**Metabolite differences between PRDX1-deficient and wild-type human U2OS cells**

U2OS osteosarcoma cells with peroxiredoxin 1 (PRDX1) disrupted by CRISPR-Cas9 were compared with unedited cells, without drug treatment. PRDX1 is a thiol peroxidase that removes hydrogen peroxide and has been implicated in the DNA damage response. The edited cells are a pooled population, not a clone. Polar metabolites were measured with a targeted panel.

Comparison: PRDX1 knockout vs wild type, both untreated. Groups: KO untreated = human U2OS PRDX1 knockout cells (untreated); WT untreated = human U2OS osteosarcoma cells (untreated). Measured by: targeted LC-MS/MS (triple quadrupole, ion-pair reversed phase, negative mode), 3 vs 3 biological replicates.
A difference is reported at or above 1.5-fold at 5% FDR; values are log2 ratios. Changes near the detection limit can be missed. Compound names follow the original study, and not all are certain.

Of 126 compounds tested, 10 were higher and 2 lower in “KO untreated” than in “WT untreated”.

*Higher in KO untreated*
Name	Log2 fold change	q
AMP	+2.2	0.002
CMP	+2.1	0.003
UMP	+1.9	0.0005
N-Acetylglutamic acid	+1.6	0.004
Adenine	+1.1	0.05
Phosphoserine	+1.0	0.003
Glutathione disulfide	+0.9	0.04
Fructose 1,6-bisphosphate	+0.7	0.009
2-Oxoglutaric acid	+0.7	0.01
Hexose 1-phosphate	+0.6	0.04

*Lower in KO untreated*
Compound	Log2 fold change	q
Ketovaleric acid	-0.8	0.02
Arginine	-0.6	0.009

AMP, CMP and UMP are several-fold higher without PRDX1, and N-acetylglutamic acid and glutathione disulfide are also raised. More oxidized glutathione fits the loss of a peroxide-scavenging enzyme. The edited population can regain some PRDX1 expression over time, so the effect of complete loss may be larger.